## Canis lupus GNA14, G protein subunit alpha 14 [J9NSZ5]

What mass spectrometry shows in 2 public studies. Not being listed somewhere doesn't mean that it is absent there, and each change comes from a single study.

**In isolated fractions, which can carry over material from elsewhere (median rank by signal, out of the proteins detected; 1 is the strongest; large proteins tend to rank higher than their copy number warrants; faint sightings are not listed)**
• jejunum, mucus: #750 of 3500 (1 study)
• ileum, mucus: #730 of 3100 (1 study)
• duodenum, mucus: #840 of 3300 (1 study)
• distal colon, mucus: #1000 of 3600 (1 study)

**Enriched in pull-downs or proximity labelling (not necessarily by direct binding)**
• streptavidin pull-downs of APEX2 proximity-labelled proteins from MDCK-II cells | Pals1-APEX2-EGFP with H2O2 (0 min) vs no-peroxide control | quantified only in Pals1 0 min (n=3)
• streptavidin pull-downs of APEX2 proximity-labelled proteins from MDCK-II cells | Pals1-APEX2-EGFP (0 min) vs NES-APEX2 control | 3.9× (n=4)